Human stool proteins in colorectal cancer versus no lesion among people with a positive fecal immunochemical test

Leftover stool from fecal immunochemical tests (FIT) was collected in a provincial colorectal cancer screening program for adults aged about 50 to 74. FIT detects human hemoglobin in stool, and everyone here tested positive and then had a colonoscopy. Stool from people whose colonoscopy found colorectal cancer was compared with stool from people in whom no lesion was found, that is, false-positive FIT results.

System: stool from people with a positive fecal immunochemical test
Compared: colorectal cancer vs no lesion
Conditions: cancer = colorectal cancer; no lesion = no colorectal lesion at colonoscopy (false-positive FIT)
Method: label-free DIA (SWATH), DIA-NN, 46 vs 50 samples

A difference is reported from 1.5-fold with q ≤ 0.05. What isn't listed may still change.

Of 226 proteins compared, 9 were higher and 3 lower in “cancer” than in “no lesion”.

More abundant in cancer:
gene,factor,replicates agreeing
HBB,4.3-fold,35/46
HBA1,3.6-fold,34/46
G6PD,2.6-fold,19/23
HBD,2.4-fold,25/32
C3,2.3-fold,28/37
CWH43,1.8-fold,31/37
CDH17,1.8-fold,14/16
A2M,1.7-fold,30/39
APOD,1.6-fold,23/28

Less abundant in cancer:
gene name,factor,replicates agreeing
CPA1,2.7-fold,25/34
CD44,1.8-fold,14/16
IGHA2,1.8-fold,32/41

Hemoglobin beta, alpha and delta chains, the red-cell enzyme G6PD and the plasma proteins complement C3 and alpha-2-macroglobulin are higher in cancer stool. This most likely reflects more bleeding into the bowel from tumours, even though all samples had passed the same FIT threshold. The pancreatic digestive enzyme carboxypeptidase A1 is lower in cancer stool.